Atypical kinase COQ8A, mitochondrial (COQ8A) in Sus scrofa [A0A5G2R212]

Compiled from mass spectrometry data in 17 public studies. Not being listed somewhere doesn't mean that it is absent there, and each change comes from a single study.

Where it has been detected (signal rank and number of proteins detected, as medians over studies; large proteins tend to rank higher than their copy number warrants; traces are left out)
* left atrium  no. 160 of 5200 (1 study)
* right atrium  no. 220 of 5200 (1 study)
* right ventricle  no. 260 of 5000 (1 study)
* left ventricle  no. 290 of 5000 (1 study)
* heart left ventricle  no. 240 of 2400 (2 studies, 110 to 360)
* longissimus dorsi muscle  no. 380 of 5100 (1 study)
* heart  no. 290 of 2400 (1 study)
* skeletal muscle  no. 330 of 1900 (2 studies, 280 to 380)
* heart  no. 290 of 1400 (1 study)
* vocal fold  no. 380 of 1600 (1 study)
* oocytes  no. 490 of 1700 (1 study)
* kidney  no. 1100 of 3300 (1 study)
* pancreas  no. 2000 of 6500 (2 studies, 1700 to 2300)
* liver  no. 2300 of 5600 (1 study)
* ileum  no. 2200 of 3300 (1 study)
* caudate nucleus  no. 2800 of 5100 (1 study)
* lung  no. 3200 of 6100 (1 study)
* pituitary gland  no. 3400 of 6400 (1 study)

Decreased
* 6 months vs 0 months old, small-body Lijiang pigs — longissimus dorsi muscle of small-body Lijiang pigs — 2.2× (n=3)
* Duchenne muscular dystrophy model (DMD exon 52 deletion) vs wild type — skeletal muscle (tibialis cranialis) of 3.5-month-old pigs — 2.6× (n=3)